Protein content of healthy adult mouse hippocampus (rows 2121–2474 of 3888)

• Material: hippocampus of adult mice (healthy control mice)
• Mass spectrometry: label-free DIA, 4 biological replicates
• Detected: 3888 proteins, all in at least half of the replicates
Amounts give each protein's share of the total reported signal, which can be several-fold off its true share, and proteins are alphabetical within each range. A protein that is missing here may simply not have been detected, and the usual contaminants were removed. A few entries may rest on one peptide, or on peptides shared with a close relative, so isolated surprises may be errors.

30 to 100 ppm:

• Abcg2
• Abhd6
• Acan
• Acbd6
• Acss2
• Adam11
• Adcy1
• Adgrb1
• Adgrl3
• Adprh
• Adrm1
• Afdn
• Aida
• Aifm3
• Anln
• Anxa3
• Apba1
• Apba2
• Apeh
• Apoa2
• Apool
• Arhgap23
• Arhgef6
• ARIH1
• Arpp21
• Asap1
• Atg4b
• Atg7
• Atp6ap2
• Atxn10
• Avl9
• Bcas3
• Bloc1s2
• Bpgm
• Brsk2
• Btf3l4
• Bzw1
• C2cd5
• Ca14
• Cacna1a
• Cacna2d2
• Calu
• Camkk1
• Camkk2
• Camsap2
• Ccny
• Cd44
• Cds2
• Cdv3
• Cfap418
• Chgb
• Chmp6
• Chordc1
• Clybl
• Cmtm5
• Cnih2
• Cnpy2
• Commd10
• Cope
• Coq3
• Coq8a
• Coq9
• Cpox
• Crip1
• Crtac1
• Csnk1g3
• Cstb
• Cul4b
• Dctn6
• Dcun1d1
• Dgke
• Dgkh
• Dgki
• Dguok
• Dhrs7b
• Dip2a
• Dlgap2
• Dnah12
• Dnajb1
• Dnm2
• Dpp3
• Eea1
• Efr3b
• Eif3d
• Eif3g
• Eif3i
• Eif3k
• Eif5
• Elavl3
• Elmod1
• Emc1
• Emc2
• Emc7
• Ergic1
• Eri3
• Ethe1
• Eva1a
• Exoc2
• Exog
• Fam120c
• Fam136a
• Fbl
• Fermt2
• Fgf12
• Fkbp8
• Flad1
• Fmr1
• Fsd1l
• Fth1
• Fuom
• Fxr2
• Fxyd6
• Gabrb1
• Gclc
• Gcsh
• Gfus
• Ggct
• Gh1
• Ghitm
• Glg1
• Glrx5
• Gmppb
• Gorasp2
• Gpc4
• Grm7
• Gyg1
• H2ax
• Hbb-b2
• Hcn1
• Hip1r
• Hnrnpf
• Homer2
• Huwe1
• Igsf21
• Ipo4
• Isca2
• Isyna1
• Itgav
• Itgb2
• Itm2c
• Jpt1
• Kcnj3
• Kctd4
• Kiaa1549
• Kiaa1671
• Kif3a
• Kif5b
• Kifap3
• Kit
• Lamtor2
• Larp1
• Lars1
• Lman2
• Lnpep
• Lnpk
• Lrpap1
• Lrrc8a
• Lrrtm1
• Lsm4
• Lyrm7
• Lysmd1
• Macrod2
• Magoh/Magohb
• Mapk8ip3
• Marchf5
• Marcksl1
• Mars1
• Matk
• Mblac2
• Mcat
• Mlec
• Mlst8
• Mpdu1
• Mpp1
• Mrps23
• Msra
• mt-Co3
• Mtor
• Myg1
• Naa15
• Ncln
• Ncs1
• Ncstn
• Ndufaf2
• Ndufaf3
• Nectin1
• Nf1
• Nfs1
• Ngef
• Nipsnap3b
• Nmt2
• Nop56
• Nova1
• Nrn1
• Nrxn2
• Nudt10/Nudt11
• Nwd2
• Oga
• Oplah
• Osbpl2
• Osbpl9
• Oxsr1
• Pakap
• Pcnp
• Pdp1
• Pdxdc1
• Pef1
• Pfdn6
• Pgbd5
• Pgm3
• Pgs1
• Pip5k1a
• Pithd1
• Pitpnc1
• Pitrm1
• Pkia
• Plppr2
• Pmpca
• Pmpcb
• Ppm1b
• Ppp1r12a
• Ppp1r21
• Ppp2r5b
• Pptc7
• Prepl
• Prickle2
• Prkar1b
• Prmt5
• Prpf8
• Prps2
• Prpsap1
• Prr7
• Prune1
• Prune2
• Psd
• Pten
• Ptgr2
• Ptpn9
• Q3UE31 (Uncharacterized protein KIAA0930 homolog)
• Qars1
• Rab11fip5
• Rab15
• Rab23
• Rab31
• Rab33a
• Rab4a
• Rab8a
• Rabgap1
• Rangap1
• Rasgrp1
• Rbm39
• Rbm8a
• Rcc1
• Reep1
• Rer1
• Rftn2
• Rimoc1
• Rlbp1
• RO60
• rpl36a
• S100a4
• Sae1
• Scarb2
• Scn1b
• Scyl2
• Sdc3
• Sdcbp
• Sec11a
• Serpina3k
• Serpinb6
• Sf3a3
• Sh3glb1
• Shisa9
• Shroom2
• Sirt5
• Slc25a10
• Slc25a42
• Slc25a51
• Slc4a1
• Slc6a4
• Sltm
• Snap29
• Snrnp200
• Snx5
• Snx6
• Spag9
• Sparcl1
• Specc1
• Srgap2
• Srp68
• Srpk2
• Srrt
• Ssbp1
• Ssr4
• Stx6
• Stx8
• Suox
• Syn3
• Syne1
• Synj2bp
• Synrg
• Tagln
• Tagln2
• Tamm41
• Tbc1d15
• Tceal3
• Tenm2
• Tfrc
• Tial1
• Tigar
• Timm8b
• Tm9sf2
• Tmed2
• Tmed8
• Tmem160
• Tmx3
• Tom1
• Tomm40l
• Tra2a
• Tra2b
• Trappc1
• Trappc4
• Trappc9
• Ttc9b
• Ttll12
• Tubg1/Tubg2
• Txndc5
• Uba3
• Ube3a
• Ubqln2
• Ubxn1
• Uchl5
• Uck1
• Uckl1
• Usp15
• Vbp1
• Vps13a
• Vps25
• Vps33a
• Vti1b
• Vwa5a
• Vwa8
• Wdr44
• Wdr54
• Wdr77
• Wdr91
• Wfs1
• Wnk2
• Wrnip1
• Yipf5
• Zc2hc1a
• Zfr
• Znf207
• Znrd2